# Ppig (Peptidyl-prolyl cis-trans isomerase G) in Mus musculus

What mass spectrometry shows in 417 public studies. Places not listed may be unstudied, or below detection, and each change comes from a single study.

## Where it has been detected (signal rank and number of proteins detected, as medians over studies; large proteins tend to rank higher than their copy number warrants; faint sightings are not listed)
• E0771 cells [#730 of 6000 (1 study)]
• induced regulatory T cells [#600 of 3800 (1 study)]
• colon epithelium (Mus musculus with Citrobacter rodentium) [#800 of 6300 (1 study)]
• NSC-34 cells [#880 of 6300 (1 study)]
• Th17 cells [#890 of 6000 (1 study)]
• MH22a cells [#950 of 6300 (1 study)]
• N9 microglia [#1000 of 6300 (1 study)]
• lymph node T cells [#1100 of 7000 (1 study)]
• Hoxb8-FL cells [#760 of 2600 (1 study)]
• LLC cells [#1200 of 5500 (1 study)]
• hepatoma cells [#1500 of 8600 (1 study)]
• cortical cultures [#570 of 1100 (1 study)]
• activated splenocytes [#1200 of 5000 (1 study)]
• Hoxb8 progenitor cells [#1200 of 4800 (1 study)]
• cortical astrocytes [#1500 of 6500 (1 study)]
• B16-F10 cells [#1600 of 7400 (1 study)]
• CGR8 cells [#1500 of 6000 (1 study)]
• pluripotent stem cells [#1700 of 7000 (1 study)]
• spermatogonia [#1500 of 5900 (2 studies, 1100 to 2000)]
• microglia [#1600 of 6100 (8 studies, middle half 1300 to 2500)]
• cerebral microvessels [#990 of 2300 (1 study)]
• γδT17 cells [#1600 of 6100 (1 study)]
• bone marrow-derived macrophages [#1700 of 6200 (7 studies, 1000 to 3400)]
• CD8+ T cells [#1800 of 6600 (13 studies, middle half 1500 to 2800)]
• astrocytes [#1800 of 6800 (2 studies, 1600 to 2000)]
• kidney medullary cells [#1400 of 4200 (1 study)]
• small cell lung cancer cells [#1700 of 5700 (1 study)]
• pancreatic cancer cells [#1900 of 7100 (1 study)]
• IMG microglial cells [#2000 of 7700 (2 studies, 1900 to 2100)]
• primary myoblasts [#1700 of 5000 (2 studies, 1300 to 2000)]
• thymus [#2100 of 7900 (2 studies, 1800 to 2400)]
• T cells [#1800 of 6100 (3 studies, 1200 to 2900)]
• pancreatic epithelial cells [#1700 of 5400 (1 study)]
• calvaria [#1600 of 4600 (1 study)]
• neural stem cells [#1900 of 6500 (2 studies, 1900 to 2000)]
• Neuro-2a cells [#2000 of 6900 (3 studies, 1600 to 2900)]
• spinal cord macrophages [#2300 of 8400 (1 study)]
• round spermatids [#1900 of 6100 (2 studies, 1800 to 2100)]
• CD4+ T cells [#2100 of 7100 (7 studies, 450 to 2500)]
• bone marrow inflammatory monocytes [#2000 of 6700 (1 study)]
• fibroblasts [#2000 of 6400 (2 studies)]
• macrophages [#1900 of 5500 (2 studies, 1300 to 2400)]
• monocytic MDSCs [#1100 of 1900 (1 study)]
• forebrain [#2200 of 7600 (1 study)]
• cytotoxic T cells [#2000 of 6600 (5 studies, 1500 to 2500)]
• intestinal crypts [#1600 of 4100 (1 study)]
• cortical neurons (Mus musculus with West Nile virus) [#1800 of 4800 (1 study)]
• forearm bone [#2000 of 6400 (1 study)]
• cardiac outflow tract [#2000 of 6200 (1 study)]
• spinal cord stem cell cultures [#1800 of 4900 (1 study)]
• C2C12 cells [#2000 of 6100 (2 studies, 1200 to 2800)]
• embryonic stem cells [#1800 of 5000 (24 studies, middle half 1600 to 2200)]
• mIMCD-3 cells [#1900 of 5100 (2 studies, 1800 to 1900)]
• J774A.1 cells [#2000 of 5900 (1 study)]
• paw skin [#2200 of 6900 (2 studies, 1800 to 2600)]
• AML12 cells [#2000 of 5800 (2 studies, 2000 to 2100)]
• lineage-negative bone marrow cells [#1700 of 4000 (1 study)]
• MEF cells [#1900 of 5100 (1 study)]
• muscle stem cells [#2000 of 5900 (2 studies, 1400 to 2700)]
• lung neutrophils [#1700 of 3800 (1 study)]
• head [#2000 of 5800 (1 study)]
• muscle satellite cells [#1400 of 2700 (1 study)]
• naive CD4+ T cells [#1600 of 3500 (2 studies, 1400 to 1800)]
• jejunum [#2200 of 6700 (2 studies, 2000 to 2500)]
• cortical neurons [#2000 of 5500 (7 studies, 1600 to 3500)]
• femur [#2200 of 6200 (1 study)]
• AML cells [#2100 of 5600 (1 study)]
• leukemia stem cells [#2100 of 6100 (2 studies, 2000 to 2300)]
• Y1 cells [#1600 of 3400 (1 study)]
• preCFU-E bone marrow progenitors [#1800 of 4400 (1 study)]
• forebrain excitatory neurons [#1900 of 4700 (1 study)]
• embryonic fibroblasts [#2200 of 5900 (22 studies, middle half 1800 to 2500)]
• B16 cells [#2100 of 5600 (1 study)]
• cortical GFP-negative cells [#2000 of 4700 (1 study)]
• C2C12 myotubes [#2100 of 5400 (2 studies, 1700 to 2500)]
• retina [#2100 of 5300 (8 studies, middle half 1700 to 2800)]
• preMegE bone marrow progenitors [#1900 of 4200 (1 study)]
• peritoneal macrophages [#2400 of 6800 (1 study)]
• immortalized bone marrow-derived macrophages [#1900 of 4400 (5 studies, 1900 to 2200)]
• lung tumor-derived cells [#1300 of 2000 (1 study)]
• Ba/F3 cells [#2100 of 5300 (2 studies)]
• cerebellum [#2300 of 6300 (6 studies, 1700 to 3400)]
• pelvis [#2300 of 6100 (1 study)]
• marginal zone B cells [#2100 of 4900 (1 study)]
• splenic marginal zone B cells [#2100 of 4900 (1 study)]
• skin fibroblasts [#2200 of 5400 (1 study)]
• frontal cortex [#2200 of 5400 (2 studies, 1900 to 2400)]
• natural killer cells [#2000 of 4600 (2 studies, 1900 to 2100)]
• small intestine epithelium [#1900 of 4200 (2 studies, 1600 to 2300)]
• lung adenocarcinoma cells [#2200 of 5500 (1 study)]
• gastruloids [#2100 of 5000 (1 study)]
• Hoxb8-derived neutrophils [#1900 of 3900 (1 study)]
• primary neurons [#2900 of 9200 (1 study)]
• brain endothelial cells [#2500 of 6400 (2 studies, 2400 to 2500)]
• inhibitory forebrain neurons [#1900 of 3800 (1 study)]
• B cells [#2400 of 6000 (3 studies, 2300 to 2800)]
• splenic red pulp macrophages [#2500 of 6400 (1 study)]
• spleen [#2600 of 7000 (10 studies, middle half 2200 to 3100)]
• skin [#2300 of 5400 (2 studies, 1200 to 3400)]
• hepatocytes [#2500 of 6600 (3 studies, 2400 to 3900)]
• RAW264.7 cells [#2200 of 5100 (4 studies, 1100 to 2600)]
• spleen T cells [#1800 of 3300 (1 study)]
• MIN6 cells [#2900 of 8300 (1 study)]
• bone marrow [#2800 of 7600 (2 studies, 2500 to 3100)]
• mammary tumor cells [#1700 of 2700 (1 study)]
• Paneth cells [#2200 of 4600 (1 study)]
• Th2 cells [#2700 of 7200 (2 studies, 2400 to 3000)]
• blood basophils [#2000 of 3700 (1 study)]
• GT1-7 cells [#2100 of 4200 (1 study)]
• spinal cord neural stem cells [#2400 of 5400 (1 study)]
• blastocyst [#2300 of 5100 (2 studies, 2000 to 2700)]
• embryo [#2500 of 5700 (1 study)]
• blood progenitor cells [#3000 of 8300 (1 study)]
• spleen B cells [#2500 of 5900 (2 studies, 2400 to 2700)]
• neocortex [#2400 of 5100 (1 study)]
• testis [#2800 of 7200 (5 studies, 2200 to 4000)]
• MutuDC cells [#2700 of 6400 (1 study)]
• iKras PDAC cells [#2400 of 5100 (1 study)]
• colon epithelial cells [#2700 of 6800 (3 studies, 2100 to 2900)]
• ovary [#2800 of 6900 (2 studies, 1900 to 3600)]
• cortical thymic epithelial cells [#1800 of 2900 (1 study)]
• hematopoietic progenitor cells [#2700 of 6600 (1 study)]
• mini-oocytes [#2600 of 6000 (1 study)]
• spermatocytes [#2800 of 7000 (1 study)]
• dorsal root ganglion [#3200 of 8800 (2 studies, 3100 to 3300)]
• NIH-3T3 cells [#2500 of 5300 (6 studies, 1100 to 3700)]
• intestinal epithelial cells [#2900 of 7300 (1 study)]
• synovial fluid cells [#1900 of 3100 (1 study)]
• Paneth cells (Mus musculus with Salmonella enterica) [#2300 of 4600 (1 study)]
• Pfa1 embryonic fibroblasts [#1800 of 2800 (1 study)]
• Hepa 1-6 cells [#2700 of 6100 (2 studies, 1500 to 3900)]
• activated B cells [#3000 of 7800 (2 studies, 2600 to 3500)]
• intestine [#3000 of 7600 (3 studies, 2300 to 3400)]
• naive CD8+ T cells [#2400 of 4700 (2 studies, 2100 to 2700)]
• pre-B cells [#1900 of 3100 (1 study)]
• mast cells [#2800 of 6600 (1 study)]
• large intestine [#3000 of 7300 (1 study)]
• Hoxb8-derived macrophages [#2500 of 5100 (2 studies, 2400 to 2600)]
• blood myeloid cells [#2700 of 6000 (1 study)]
• bEnd.3 cells [#2600 of 5300 (2 studies, 2200 to 3000)]
• activated CD4+ T cells [#2400 of 4600 (2 studies, 2000 to 2900)]
• ML-1 cells [#3000 of 7000 (1 study)]
• glomerular endothelial cells [#2300 of 4000 (1 study)]
• stomach [#3200 of 7700 (3 studies, 2900 to 3600)]
• colon [#3400 of 8200 (4 studies, 2600 to 4100)]
• bone marrow-derived dendritic cells [#2100 of 3200 (1 study)]
• midbrain [#2700 of 5100 (1 study)]
• embryonic cerebral cortex [#3000 of 6200 (2 studies, 2600 to 3300)]
• striatum [#3200 of 7200 (4 studies, 2400 to 3800)]
• heart [#2900 of 5900 (5 studies, 2800 to 3200)]
• lung fibroblasts [#3200 of 7100 (1 study)]
• bone marrow pro/pre-B cells [#2500 of 4200 (1 study)]
• small intestine [#3200 of 6900 (1 study)]
• embryo head [#3300 of 7400 (1 study)]
• hippocampal neurons [#3300 of 7300 (2 studies, 2900 to 3700)]
• liver-recruited macrophages [#2700 of 4600 (1 study)]
• peritoneal exudate cells [#2700 of 4700 (1 study)]
• gonadal adipose tissue [#3200 of 6400 (1 study)]
• brain [#3200 of 6700 (16 studies, middle half 2700 to 3800)]
• CLU177 cells [#2500 of 4100 (1 study)]
• calvarial osteoblasts [#2800 of 4800 (1 study)]
• cancer-associated fibroblasts [#3000 of 5500 (1 study)]
• bone marrow neutrophils [#2500 of 4000 (3 studies, 2100 to 2800)]
• peritoneal mast cells [#2800 of 4700 (1 study)]
• BV-2 cells [#3200 of 6200 (3 studies, 2400 to 3400)]
• kidney [#3200 of 5900 (12 studies, middle half 2600 to 3500)]
• BMA3.1A7 cells [#3100 of 5500 (1 study)]
• skeletal muscle [#3300 of 6500 (3 studies, 2300 to 4700)]
• neural retina [#3300 of 6200 (2 studies, 2900 to 3700)]
• thoracic aorta [#3700 of 7900 (1 study)]
• posterior presomitic mesoderm [#3600 of 7400 (1 study)]
• somites [#3600 of 7500 (1 study)]
• lung [#3400 of 6600 (9 studies, middle half 2600 to 3500)]
• T-cell blasts [#2700 of 4100 (1 study)]
• pancreatic cancer organoids [#3100 of 5100 (1 study)]
• cerebral cortex [#3500 of 6700 (8 studies, middle half 2900 to 3900)]
• brown adipose tissue [#3600 of 7000 (2 studies, 2800 to 4500)]
• anterior presomitic mesoderm [#3800 of 7500 (1 study)]
• visceral adipose tissue [#4100 of 8700 (1 study)]
• liver [#3400 of 5900 (35 studies, middle half 2800 to 4000)]
• bone marrow monocytes [#2900 of 4200 (1 study)]
• subcutaneous adipose tissue [#4100 of 8700 (1 study)]
• preosteoclasts [#3300 of 5600 (1 study)]
• kidney tubules [#3400 of 6100 (2 studies, 3200 to 3700)]
• dentate gyrus [#3000 of 4700 (1 study)]
• gonadal white adipocytes [#3900 of 7600 (1 study)]
• primary hepatocytes [#3100 of 4900 (2 studies, 3100 to 3200)]
• pancreatic islets [#3800 of 7200 (4 studies, 2900 to 4200)]
• cultured microglia [#3800 of 7000 (1 study)]
• hippocampus [#3700 of 6600 (10 studies, middle half 3100 to 4000)]
• tenocytes [#3700 of 6200 (1 study)]
• thalamus [#4400 of 8800 (1 study)]
• subcutaneous white adipose tissue [#4000 of 7100 (2 studies, 3700 to 4300)]
• adipose tissue [#3800 of 6500 (1 study)]
• glomerulus [#3800 of 6300 (3 studies, 2700 to 4400)]
• lung tumor [#3600 of 5500 (1 study)]
• prefrontal cortex [#3700 of 5700 (2 studies, 3100 to 4200)]
• hypothalamus [#4100 of 7100 (3 studies, 3700 to 4300)]
• pancreas [#4200 of 7400 (2 studies, 3900 to 4500)]
• pericytes [#3500 of 5000 (1 study)]
• sciatic nerve [#4200 of 7000 (3 studies, 3800 to 4500)]
• epididymal white adipose tissue [#4300 of 6700 (2 studies, 4200 to 4400)]
• liver sinusoidal endothelial cells [#4300 of 6500 (1 study)]
• kidney glomerulus [#5300 of 8800 (1 study)]
• glomeruli [#5700 of 9700 (1 study)]

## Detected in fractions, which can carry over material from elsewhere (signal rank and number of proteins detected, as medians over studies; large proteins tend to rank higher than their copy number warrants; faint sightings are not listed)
• forebrain excitatory neurons, nucleus [#170 of 2100 (1 study)]
• pluripotent stem cells, chromatin [#390 of 5600 (1 study)]
• embryonic stem cells, chromatin [#440 of 3400 (6 studies, 200 to 770)]
• embryonic fibroblasts, chromatin gradient fraction 4 [#350 of 1900 (1 study)]
• leptotene/zygotene spermatocytes, chromatin [#390 of 1700 (1 study)]
• liver, pericentric heterochromatin [#450 of 2100 (1 study)]
• brain, pericentric heterochromatin [#520 of 2800 (1 study)]
• mesothelial cells, membranes [#790 of 6000 (1 study)]
• early differentiated embryonic stem cells, chromatin [#670 of 4200 (1 study)]
• pachytene/diplotene/diakinesis spermatocytes, chromatin [#490 of 2000 (1 study)]
• small intestinal epithelial cells, membranes [#910 of 6400 (1 study)]
• brain, nucleus [#640 of 3100 (1 study)]
• epiblast stem cells, chromatin [#800 of 4000 (1 study)]
• embryonic stem cells, nucleus [#1000 of 6700 (1 study)]
• hepatic stellate cells, membranes [#810 of 3900 (1 study)]
• liver, nucleus [#690 of 2800 (1 study)]
• embryonic stem cells, nuclear extract [#760 of 3200 (2 studies, 720 to 800)]
• C2C12 cells, nucleus [#1400 of 5800 (1 study)]
• bone marrow, cytoplasm [#2100 of 7300 (1 study)]
• bone marrow, membranes [#2400 of 8500 (1 study)]

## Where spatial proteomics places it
• nucleus, non-chromatin [E14TG2a cells]

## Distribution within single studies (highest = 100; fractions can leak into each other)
• blastocyst 100, morula 31, 8-cell embryo 29
• microglia 100, BV-2 cells 20, cultured microglia 11
• paw skin 100, dorsal root ganglion 83, dorsal spinal cord 58, sciatic nerve 42
• fractions of neural stem cells: nucleus 100, cytosol 51, whole 40

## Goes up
• 8-cell embryo vs 4-cell embryo [mouse oocytes and preimplantation embryos]: quantified only in 8-cell (n=3)
• type 2 diabetes (DMSO vehicle) vs healthy control [hippocampus of adult mice]: quantified only in diabetic DMSO (n=4)
• LPS (24 h) vs untreated, in MARCKS knockout cells [immortalized mouse macrophages with CRISPR MARCKS knockout]: 2.3x (n=3)
• wild-type Citrobacter rodentium infection vs uninfected [intestinal epithelial cells isolated from the colon of mice]: 1.3x (n=2)
• unilateral ureteral obstruction vs sham operation [kidney of adult mice]: 2.1x (n=5)
• E15.5 vs E14 [neocortex lysate of CD-1 mice]: 1.7x (n=3)

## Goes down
• Compound 27 Elovl1 inhibitor (7 days) vs vehicle [membrane fraction of bone marrow cells from INR leukemic mice co-cultured with bone marrow endothelial cells]: 1.9x (n=3)
• PD184352 (2 uM) vs no inhibitor, both GP33-stimulated for 24 h [CD8 T cells sorted from lymph nodes of P14 TCR-transgenic mice after in vitro peptide stimulation]: 1.9x (n=3)
• Ctu1 knockout vs control, both with 50 nM rapamycin [mouse EPP2 pancreatic cancer cells with doxycycline-induced Cas9]: 1.7x (n=5)
• Elp3 knockout vs control, both with 50 nM rapamycin [mouse EPP2 pancreatic cancer cells with doxycycline-induced Cas9]: 1.6x (n=5)
• 48 h vs 0 h [mouse embryonic stem cell-derived gastruloids]: 1.8x (n=3)
• AAV wild-type Rbm20 vs PBS, in wild-type mice [hearts of mice]: 1.3x (n=4)
• 6-AN/Cys@ZIF-8 (24 h) vs untreated [mouse Hepa1-6 hepatoma cells]: 1.8x (n=4)
• Lrrc58 siRNA B vs scramble siRNA [primary hepatocytes isolated from mouse liver, cultured]: 1.3x (n=5)
• 4 weeks vs 1 week of age [kidney of C57BL/6J mice]: 1.8x (n=10)
• APP NL-G-F knock-in vs wild type, 6 months old [CD11b-positive microglia isolated from cerebrum of mice]: 2.3x (n=3)
• APP NL-G-F knock-in vs wild type, 12 months old [CD11b-positive microglia isolated from cerebrum of mice]: 3.6x (n=3)
• valinomycin vs vehicle [mouse NIH-3T3 fibroblasts]: 1.7x (n=3)
• postnatal day 5 vs day 2 [oocytes isolated from mouse ovaries]: 2.5x (n=6)
• postnatal day 10 vs day 5 [oocytes isolated from mouse ovaries]: 1.9x (n=6)
• beta-cell Vps41 knockout vs floxed control [pancreatic islets of female mice]: 1.6x (n=3)
• 24 h 2D culture of primary hepatocytes vs whole liver [primary hepatocytes isolated from liver of adult male C57BL/6NTac mice and 2D-cultured vs liver of adult male C57BL/6NTac mice]: 1.5x (n=8)

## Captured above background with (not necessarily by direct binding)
• anti-RBM5 rabbit antibody pull-down vs no-antibody control, wild type [brain tissue of wild-type and R6/2 Huntington's disease model mice, co-immunoprecipitation]: 4.1x (n=4)
• IRSp53-GFP pull-down vs GFP alone, both untreated [anti-GFP pull-downs from mouse CAD cells]: quantified only in IRSp53 untreated (n=5)
• TRF2 ChIP vs IgG ChIP [ChIP pull-downs of crosslinked chromatin from mouse R1E embryonic stem cells]: 2.2x (n=4)
• EU-labelled vs no-EU control, 0 h of NANOG degradation [EU-RNA click-chemistry pull-downs from mouse embryonic stem cells]: quantified only in EU 0 h (n=3)
• EU-labelled vs no-EU control, 2 h of NANOG degradation [EU-RNA click-chemistry pull-downs from mouse embryonic stem cells]: quantified only in EU 2 h (n=3)
• EU-labelled vs no-EU control, 6 h of NANOG degradation [EU-RNA click-chemistry pull-downs from mouse embryonic stem cells]: 2.9x (n=3)
• KLF5 antibody pull-down vs IgG control [anti-KLF5 and control IgG immunoprecipitations from mouse E14 embryonic stem cells]: 3.5x (n=3)
• TRIB3-tGFP pull-down vs tGFP alone [TurboGFP-Trap pull-downs from mouse IBA brown pre-adipocyte cells with doxycycline-inducible tGFP constructs]: quantified only in TRIB3-tGFP (n=3)
• TRF2 ChIP vs IgG ChIP [ChIP pull-downs of crosslinked chromatin from mouse liver]: 10x (n=4)
• anti-ARGLU1 pull-down vs IgG, both dexamethasone-treated [RIME antibody pull-downs from mouse Neuro-2a cells]: quantified only in ARGLU1 dexamethasone (n=2)

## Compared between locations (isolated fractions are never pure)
• brain capillary fraction vs whole brain lysate [Mus musculus]: 3.3x higher (n=4)
• isolated brain endothelial cells vs full brain tissue [Mus musculus]: 7.6x higher (n=4)
• kidney vs brain [Mus musculus]: 1.5x lower (n=2)
• Lgr5-high cells vs Lgr5-low cells [Mus musculus]: 1.6x higher (n=12)
• liver vs brain [Mus musculus]: 1.6x lower (n=2)
• lung vs liver, ZT7 [Mus musculus nuclear extract]: 2.2x lower (n=3)
• nucleus vs whole cell input [mouse neural stem cells]: 2.4x higher (n=4)
• nucleus vs cytosol [mouse neural stem cells]: 1.7x higher (n=4)

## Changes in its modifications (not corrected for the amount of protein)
• S252 phosphorylation (A2AR02): 32 °C vs 37 °C, both in 350 mOsm/l medium [quiescent primary lung fibroblasts from mice, grown to confluence in culture]: 1.9x higher (n=2)
• S254 and/or S255 and/or S257 phosphorylation (A2AR02): Ybx1 shRNA knockdown vs non-targeting shRNA [mouse Ba/F3 pro-B cells expressing JAK2 V617F]: 1.8x higher (n=4)
• S254 and/or S255 and/or S257 phosphorylation (A2AR02): 32 °C vs 37 °C, both in 350 mOsm/l medium [quiescent primary lung fibroblasts from mice, grown to confluence in culture]: 1.6x higher (n=2)
• S257 phosphorylation (A2AR02): 30 min of epiblast-like cell induction vs untreated [mouse embryonic stem cells (E14TG2a) differentiated towards epiblast-like cells]: 11x lower (n=4)
• S354 and/or T356 phosphorylation (A2AR02): antimycin A vs untreated, both insulin-stimulated [mouse 3T3-L1 adipocytes differentiated in culture]: 1.7x higher (n=4)
• S354 and/or T356 phosphorylation (A2AR02): dexamethasone vs untreated, both unstimulated [mouse 3T3-L1 adipocytes differentiated in culture]: 2.4x higher (n=4)
• S395 phosphorylation (A2AR02): quizartinib (24 h) vs untreated [mouse Ba/F3 cells expressing FLT3-ITD with the insertion in the juxtamembrane domain]: 7x higher (n=4)
• S395 phosphorylation (A2AR02): TrkC D240A;D242A knock-in vs wild type [cortex of 4-6 week-old mice]: 1.4x lower (n=4)
• S411 phosphorylation (A2AR02): JAK2 V617F vs wild-type JAK2, both untreated [mouse Ba/F3 pro-B cells expressing JAK2]: 10x lower (n=4)
• S411 phosphorylation (A2AR02): EPO vs untreated, wild-type JAK2 [mouse Ba/F3 pro-B cells expressing JAK2]: 9x lower (n=4)
• S411 phosphorylation (A2AR02): MEK inhibitor vs DMSO [mouse Ba/F3 pro-B cells expressing JAK2 V617F]: 2.3x higher (n=4)
• S413 phosphorylation (A2AR02): JAK2 V617F vs wild-type JAK2, both untreated [mouse Ba/F3 pro-B cells expressing JAK2]: 7.5x lower (n=4)
• S413 phosphorylation (A2AR02): EPO vs untreated, wild-type JAK2 [mouse Ba/F3 pro-B cells expressing JAK2]: 7.8x lower (n=4)
• S413 phosphorylation (A2AR02): MEK inhibitor vs DMSO [mouse Ba/F3 pro-B cells expressing JAK2 V617F]: 2x higher (n=4)
• S413 phosphorylation (A2AR02): TrkC D240A;D242A knock-in vs wild type [cortex of 4-6 week-old mice]: 1.6x lower (n=4)
• S440 phosphorylation (A2AR02): pilocarpine-induced status epilepticus vs mock treatment, both 4 h after, diazepam given to both [hippocampus of adult male C57BL/6N mice]: 4.7x higher (n=4)
• S532 phosphorylation (A2AR02): insulin (100 nM, 10 min) vs no insulin, in control cells [mouse 3T3-L1 adipocytes differentiated in culture]: 1.9x lower (n=6)
• S532+S534 phosphorylation (A2AR02): TrkC D240A;D242A knock-in vs wild type [cortex of 4-6 week-old mice]: 1.4x lower (n=4)
• S534 phosphorylation (A2AR02): TrkC D240A;D242A knock-in vs wild type [cortex of 4-6 week-old mice]: 1.6x lower (n=4)
• S694 phosphorylation (A2AR02): JAK2 V617F vs wild-type JAK2, both untreated [mouse Ba/F3 pro-B cells expressing JAK2]: quantified only in V617F untreated (n=4)
• S694 phosphorylation (A2AR02): pilocarpine-induced status epilepticus vs mock treatment, both 4 h after, diazepam given to both [hippocampus of adult male C57BL/6N mice]: 1.5x higher (n=4)
• S694 phosphorylation (A2AR02): pilocarpine-induced status epilepticus vs mock treatment, both 24 h after, diazepam given to both [hippocampus of adult male C57BL/6N mice]: 1.4x higher (n=4)
• S742 phosphorylation (A2AR02): TrkC D240A;D242A knock-in vs wild type [cortex of 4-6 week-old mice]: 1.5x lower (n=4)
• T356 phosphorylation (A2AR02): EPO vs untreated, wild-type JAK2 [mouse Ba/F3 pro-B cells expressing JAK2]: 4.8x lower (n=4)
• T356 phosphorylation (A2AR02): ruxolitinib and EPO vs EPO alone, wild-type JAK2 [mouse Ba/F3 pro-B cells expressing JAK2]: 2.3x lower (n=4)
• T561 phosphorylation (A2AR02): TrkC D240A;D242A knock-in vs wild type [cortex of 4-6 week-old mice]: 2x lower (n=4)